Proteome of human iPSC-derived neurons 24 hours after low-dose Epstein-Barr virus exposure [1-246 of 8380]

Neurons made from KOLF2.1J iPSCs by doxycycline-induced NGN2 expression were matured for 21 days. They were then exposed for two hours to Epstein-Barr virus, a gammaherpesvirus that normally infects B cells and epithelium, at one virus per ten cells, and harvested one day later. The virus stock was a crude preparation from producer cells stimulated with phorbol ester, sonicated and filtered.

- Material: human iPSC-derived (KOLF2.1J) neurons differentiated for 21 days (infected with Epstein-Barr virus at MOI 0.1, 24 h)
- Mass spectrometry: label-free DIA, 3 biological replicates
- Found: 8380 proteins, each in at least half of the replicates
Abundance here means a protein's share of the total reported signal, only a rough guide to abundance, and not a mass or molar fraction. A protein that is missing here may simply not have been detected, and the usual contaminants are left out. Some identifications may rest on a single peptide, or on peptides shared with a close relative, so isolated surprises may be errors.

rank	gene	description	share (%)
1	TUBA3C/TUBA3D/TUBA1A/…	Tubulin alpha-3C chain	7.1
2	TUBB4B/TUBB4A/TUBB	Tubulin beta-4B chain	4.7
3	TUBA1A/TUBAL3/TUBA1B/…	Tubulin alpha-1A chain	4.6
4	TUBB3/TUBB6	Tubulin beta-3 chain	4.4
5	ACTBL2/ACTC1/ACTB/…	Beta-actin-like protein 2	2.6
6	H2BC5/H2BC17/H2BC11/…	Histone H2B type 1-D	1.8
7	INA	Alpha-internexin	1.1
8	H2AJ/H2AX/H2AC12/…	Histone H2A.J	1
9	TUBB	Tubulin beta chain	1
10	TUBB2A/TUBB2B	Tubulin beta-2A chain	0.93
11	H4C1	Histone H4	0.77
12	CRMP1	Dihydropyrimidinase-related protein 1	0.75
13	TUBB6	Tubulin beta-6 chain	0.7
14	H2AZ2/H2AZ1	Histone H2A.V	0.64
15	NEFM	Neurofilament medium polypeptide	0.64
16	PPIA	Peptidyl-prolyl cis-trans isomerase A	0.6
17	EEF1A2	Elongation factor 1-alpha 2	0.59
18	DPYSL2	Dihydropyrimidinase-related protein 2	0.53
19	GAPDH	Glyceraldehyde-3-phosphate dehydrogenase	0.52
20	YWHAE	14-3-3 protein epsilon	0.5
21	NEFL	Neurofilament light polypeptide	0.5
22	HSPA8/HSPA2	Heat shock cognate 71 kDa protein	0.48
23	HSP90AA2P/HSP90AB1/HSP90AB2P/…	Heat shock protein HSP 90-alpha A2	0.47
24	HNRNPA2B1	Heterogeneous nuclear ribonucleoproteins A2/B1	0.4
25	H3-3A/H3-4/H3C15/…	Histone H3.3	0.39
26	YWHAZ	14-3-3 protein zeta/delta	0.39
27	DPYSL3	Dihydropyrimidinase-related protein 3	0.38
28	MAP1B	Microtubule-associated protein 1B	0.37
29	PRDX2	Peroxiredoxin-2	0.36
30	HNRNPA1	Heterogeneous nuclear ribonucleoprotein A1	0.35
31	TUBA4B	Tubulin-like protein alpha-4B	0.35
32	EEF1A1/EEF1A1P5	Elongation factor 1-alpha 1	0.35
33	LDHB	L-lactate dehydrogenase B chain	0.34
34	CFL1/CFL2	Cofilin-1	0.32
35	PRDX1	Peroxiredoxin-1	0.29
36	VIM	Vimentin	0.29
37	CKB	Creatine kinase B-type	0.28
38	ATP5F1A	ATP synthase F(1) complex subunit alpha, mitochondrial	0.28
39	ENO2	Gamma-enolase	0.27
40	MAPT	Microtubule-associated protein tau	0.27
41	H1-3/H1-4/H1-2	Histone H1.3	0.27
42	YWHAG	14-3-3 protein gamma	0.26
43	ATP5F1B	ATP synthase F(1) complex subunit beta, mitochondrial	0.26
44	PGK1	Phosphoglycerate kinase 1	0.25
45	UCHL1	Ubiquitin carboxyl-terminal hydrolase isozyme L1	0.25
46	PGAM1	Phosphoglycerate mutase 1	0.25
47	SLC25A31/SLC25A5/SLC25A6/…	ADP/ATP translocase 4	0.24
48	PFN1	Profilin-1	0.24
49	PKM	Pyruvate kinase PKM	0.24
50	FSCN1	Fascin	0.23
51	ACOT7	Cytosolic acyl coenzyme A thioester hydrolase	0.22
52	GDI2	Rab GDP dissociation inhibitor beta	0.22
53	HNRNPK	Heterogeneous nuclear ribonucleoprotein K	0.21
54	MDH1	Malate dehydrogenase, cytoplasmic	0.21
55	IDH2	Isocitrate dehydrogenase [NADP], mitochondrial	0.21
56	RTN1	Reticulon-1	0.21
57	DCX	Neuronal migration protein doublecortin	0.2
58	GDI1	Rab GDP dissociation inhibitor alpha	0.19
59	HSP90AA1	Heat shock protein HSP 90-alpha	0.19
60	ENO1	Alpha-enolase	0.18
61	DPYSL5	Dihydropyrimidinase-related protein 5	0.18
62	PRDX5	Peroxiredoxin-5, mitochondrial	0.17
63	IDH1	Isocitrate dehydrogenase [NADP] cytoplasmic	0.17
64	CLTC/CLTCL1	Clathrin heavy chain 1	0.17
65	ATP1A3	Sodium/potassium-transporting ATPase subunit alpha-3	0.17
66	GNB1/GNB2	Guanine nucleotide-binding protein G(I)/G(S)/G(T) subunit beta-1	0.17
67	RAN	GTP-binding nuclear protein Ran	0.17
68	HNRNPU	Heterogeneous nuclear ribonucleoprotein U	0.17
69	UBA1	Ubiquitin-like modifier-activating enzyme 1	0.16
70	ARF5	ADP-ribosylation factor 5	0.16
71	TKT	Transketolase	0.16
72	SRSF3	Serine/arginine-rich splicing factor 3	0.16
73	MDH2	Malate dehydrogenase, mitochondrial	0.15
74	GNAO1	Guanine nucleotide-binding protein G(o) subunit alpha	0.15
75	ATP5MG	ATP synthase F(0) complex subunit g, mitochondrial	0.15
76	VDAC2	Non-selective voltage-gated ion channel VDAC2	0.15
77	MAP1LC3B2/MAP1LC3B/MAP1LC3A	Microtubule-associated protein 1 light chain 3 beta 2	0.15
78	RAB10	Ras-related protein Rab-10	0.14
79	UBA52/RPS27A/UBB/…	Ubiquitin-ribosomal protein eL40 fusion protein	0.14
80	HSPA6/HSPA7	Heat shock 70 kDa protein 6	0.14
81	SFN	14-3-3 protein sigma	0.14
82	VDAC1	Non-selective voltage-gated ion channel VDAC1	0.14
83	ALDOA	Fructose-bisphosphate aldolase A	0.14
84	YWHAQ	14-3-3 protein theta	0.14
85	EEF2	Elongation factor 2	0.14
86	NPM1	Nucleophosmin	0.14
87	HNRNPC	Heterogeneous nuclear ribonucleoproteins C1/C2	0.14
88	RAB1A/RAB1B	Ras-related protein Rab-1A	0.13
89	XPNPEP3	Xaa-Pro aminopeptidase 3	0.13
90	TPI1	Triosephosphate isomerase	0.13
91	EIF4A1	Eukaryotic initiation factor 4A-I	0.13
92	ATP5MF	ATP synthase F(0) complex subunit f, mitochondrial	0.13
93	YWHAB	14-3-3 protein beta/alpha	0.13
94	MACROH2A2	Core histone macro-H2A.2	0.12
95	VDAC3	Non-selective voltage-gated ion channel VDAC3	0.12
96	HSP90B1	Endoplasmin	0.12
97	HNRNPA3	Heterogeneous nuclear ribonucleoprotein A3	0.12
98	TUBAL3	Tubulin alpha chain-like 3	0.12
99	HNRNPD	Heterogeneous nuclear ribonucleoprotein D0	0.12
100	RPL27A	Large ribosomal subunit protein uL15	0.12
101	GSTP1	Glutathione S-transferase P	0.12
102	VAT1	Synaptic vesicle membrane protein VAT-1 homolog	0.12
103	ATP1B1	Sodium/potassium-transporting ATPase subunit beta-1	0.12
104	PEBP1	Phosphatidylethanolamine-binding protein 1	0.12
105	STXBP1	Syntaxin-binding protein 1	0.12
106	EDIL3	EGF-like repeat and discoidin I-like domain-containing protein 3	0.11
107	RAC3/RAC2/RAC1	Ras-related C3 botulinum toxin substrate 3	0.11
108	VCP	Transitional endoplasmic reticulum ATPase	0.1
109	DPYSL4	Dihydropyrimidinase-related protein 4	0.1
110	MT-CO2	Cytochrome c oxidase subunit 2	0.1
111	HSPA5	Endoplasmic reticulum chaperone BiP	0.1
112	PRPH	Peripherin	0.1
113	PARK7	Parkinson disease protein 7	0.1
114	HSPD1	60 kDa heat shock protein, mitochondrial	0.1
115	GPI	Glucose-6-phosphate isomerase	0.1
116	SNCG	Gamma-synuclein	0.1
117	HK1	Hexokinase-1	0.1
118	SLC25A3	Solute carrier family 25 member 3	0.1
119	TUBB4A	Tubulin beta-4A chain	0.1
120	PPP2R1A	Serine/threonine-protein phosphatase 2A 65 kDa regulatory subunit A alpha isoform	0.099
121	KIF20B	Kinesin-like protein KIF20B	0.098
122	CNTN1	Contactin-1	0.098
123	CCT8	T-complex protein 1 subunit theta	0.098
124	NCAM1	Neural cell adhesion molecule 1	0.097
125	NIPSNAP1	Protein NipSnap homolog 1	0.096
126	COTL1	Coactosin-like protein	0.095
127	MATR3	Matrin-3	0.095
128	ACLY	ATP-citrate synthase	0.094
129	H1-5	Histone H1.5	0.092
130	DYNC1H1	Cytoplasmic dynein 1 heavy chain 1	0.092
131	PDIA3	Protein disulfide-isomerase A3	0.091
132	AKR1A1	Aldo-keto reductase family 1 member A1	0.09
133	RAB6A	Ras-related protein Rab-6A	0.09
134	MACROH2A1	Core histone macro-H2A.1	0.089
135	DDX39B	Spliceosome RNA helicase DDX39B	0.089
136	WDR1	WD repeat-containing protein 1	0.088
137	PFN2	Profilin-2	0.088
138	RPS18	Small ribosomal subunit protein uS13	0.088
139	PYGM/PYGL/PYGB	Glycogen phosphorylase, muscle form	0.088
140	RPL4	Large ribosomal subunit protein uL4	0.088
141	PRDX3	Thioredoxin-dependent peroxide reductase, mitochondrial	0.087
142	ACAT2	Acetyl-CoA acetyltransferase, cytosolic	0.086
143	RPL14	Large ribosomal subunit protein eL14	0.086
144	PGD	6-phosphogluconate dehydrogenase, decarboxylating	0.085
145	RPL6	Large ribosomal subunit protein eL6	0.085
146	DDX5	Probable ATP-dependent RNA helicase DDX5	0.085
147	CAND1	Cullin-associated NEDD8-dissociated protein 1	0.084
148	RTN4	Reticulon-4	0.084
149	PAFAH1B3	Platelet-activating factor acetylhydrolase IB subunit alpha1	0.084
150	RPS10/RPS10P5	Small ribosomal subunit protein eS10	0.084
151	SARS1	Serine--tRNA ligase, cytoplasmic	0.084
152	EEF1G	Elongation factor 1-gamma	0.084
153	MAP2	Microtubule-associated protein 2	0.083
154	H1-0	Histone H1.0	0.083
155	ARF4	ADP-ribosylation factor 4	0.083
156	GOT2	Aspartate aminotransferase, mitochondrial	0.082
157	CS	Citrate synthase, mitochondrial	0.082
158	RAB2A/RAB2B	Ras-related protein Rab-2A	0.082
159	PPIB	Peptidyl-prolyl cis-trans isomerase B	0.081
160	SLC25A6/SLC25A4	ADP/ATP translocase 3	0.081
161	KIF5B/KIF5A/KIF5C	Kinesin-1 heavy chain	0.081
162	HNRNPM	Heterogeneous nuclear ribonucleoprotein M	0.08
163	RPS9	Small ribosomal subunit protein uS4	0.08
164	FASN	Fatty acid synthase	0.08
165	RAB7A	Ras-related protein Rab-7a	0.08
166	ATP5PO	ATP synthase peripheral stalk subunit OSCP, mitochondrial	0.08
167	HNRNPH1	Heterogeneous nuclear ribonucleoprotein H	0.079
168	CCT3	T-complex protein 1 subunit gamma	0.079
169	NSF	Vesicle-fusing ATPase	0.079
170	PPP2CB/PPP2CA	Serine/threonine-protein phosphatase 2A catalytic subunit beta isoform	0.079
171	CTSD	Cathepsin D	0.078
172	ACTC1/ACTA2/ACTA1/…	Actin, alpha cardiac muscle 1	0.078
173	ATP5F1C	ATP synthase F(1) complex subunit gamma, mitochondrial	0.078
174	LDHA	L-lactate dehydrogenase A chain	0.078
175	PLD3	5'-3' exonuclease PLD3	0.077
176	PHB2	Prohibitin-2	0.077
177	NONO	Non-POU domain-containing octamer-binding protein	0.077
178	CKMT1A	Creatine kinase U-type, mitochondrial	0.077
179	KRAS	GTPase KRas	0.077
180	DCLK1	Serine/threonine-protein kinase DCLK1	0.077
181	RUFY3	Protein RUFY3	0.076
182	IGF2BP1	Insulin-like growth factor 2 mRNA-binding protein 1	0.076
183	RBP1	Retinol-binding protein 1	0.075
184	CAPZA2	F-actin-capping protein subunit alpha-2	0.075
185	AKR1B1	Aldo-keto reductase family 1 member B1	0.075
186	PCBP2	Poly(rC)-binding protein 2	0.075
187	PCBP1	Poly(rC)-binding protein 1	0.075
188	MIF	Macrophage migration inhibitory factor	0.074
189	CLIC1	Chloride intracellular channel protein 1	0.074
190	TCP1	T-complex protein 1 subunit alpha	0.074
191	SFPQ	Splicing factor, proline- and glutamine-rich	0.074
192	H2BC20P/H2BC19P/H2BC17/…	Putative histone H2B type 2-C	0.074
193	PFKM	ATP-dependent 6-phosphofructokinase, muscle type	0.073
194	TUFM	Elongation factor Tu, mitochondrial	0.073
195	AK1	Adenylate kinase isoenzyme 1	0.073
196	ARHGDIA	Rho GDP-dissociation inhibitor 1	0.073
197	KATNAL2	Katanin p60 ATPase-containing subunit A-like 2	0.073
198	CAP1	Adenylyl cyclase-associated protein 1	0.072
199	SEPTIN3	Neuronal-specific septin-3	0.071
200	SRSF1	Serine/arginine-rich splicing factor 1	0.071
201	RPS3	Small ribosomal subunit protein uS3	0.07
202	PSIP1	PC4 and SFRS1-interacting protein	0.07
203	YWHAH	14-3-3 protein eta	0.069
204	HSPA4	Heat shock 70 kDa protein 4	0.069
205	PHGDH	D-3-phosphoglycerate dehydrogenase	0.069
206	USP5	Ubiquitin carboxyl-terminal hydrolase 5	0.069
207	RBMX/RBMXL1	RNA-binding motif protein, X chromosome	0.069
208	DNM1	Dynamin-1	0.068
209	NAPB	Beta-soluble NSF attachment protein	0.068
210	DNM2/DNM3	Dynamin-2	0.068
211	CCT5	T-complex protein 1 subunit epsilon	0.068
212	FABP5	Fatty acid-binding protein 5	0.067
213	HNRNPR	Heterogeneous nuclear ribonucleoprotein R	0.067
214	RPS7	Small ribosomal subunit protein eS7	0.066
215	CCT2	T-complex protein 1 subunit beta	0.066
216	STRBP	Spermatid perinuclear RNA-binding protein	0.065
217	ATP6V1A	V-type proton ATPase catalytic subunit A	0.065
218	HSPA9	Stress-70 protein, mitochondrial	0.065
219	ADD2	Beta-adducin	0.065
220	RAB5C	Ras-related protein Rab-5C	0.065
221	RPL28	Large ribosomal subunit protein eL28	0.065
222	RACK1	Small ribosomal subunit protein RACK1	0.065
223	RAB11A/RAB11B	Ras-related protein Rab-11A	0.065
224	ARF3/ARF1	ADP-ribosylation factor 3	0.065
225	VAT1L	Synaptic vesicle membrane protein VAT-1 homolog-like	0.065
226	RPS16	Small ribosomal subunit protein uS9	0.065
227	SEPTIN7	Septin-7	0.064
228	CRABP1	Cellular retinoic acid-binding protein 1	0.064
229	ATP6V1B2	V-type proton ATPase subunit B, brain isoform	0.064
230	RPS14	Small ribosomal subunit protein uS11	0.064
231	PTGES3	Prostaglandin E synthase 3	0.063
232	RPL7	Large ribosomal subunit protein uL30	0.063
233	HNRNPA0	Heterogeneous nuclear ribonucleoprotein A0	0.063
234	SEPTIN11/SEPTIN8/SEPTIN6	Septin-11	0.062
235	RPS8	Small ribosomal subunit protein eS8	0.062
236	CCT4	T-complex protein 1 subunit delta	0.062
237	DSTN	Destrin	0.062
238	SRSF7	Serine/arginine-rich splicing factor 7	0.061
239	PRKACB/PRKACA	cAMP-dependent protein kinase catalytic subunit beta	0.061
240	CYB5R3	NADH-cytochrome b5 reductase 3	0.061
241	RAB14	Ras-related protein Rab-14	0.061
242	RPL13	Large ribosomal subunit protein eL13	0.061
243	NME2/NME2P1	Nucleoside diphosphate kinase B	0.06
244	ACTR2	Actin-related protein 2	0.06
245	HYOU1	Hypoxia up-regulated protein 1	0.06
246	ARPC4	Actin-related protein 2/3 complex subunit 4	0.06

The most abundant proteins are those of a neuronal culture: tubulins including beta-III tubulin, alpha-internexin, neurofilaments, tau and CRMP family proteins. Because the inoculum was a crude lysate of producer cells, a small share of the protein identified could come from the virus stock rather than from the neurons.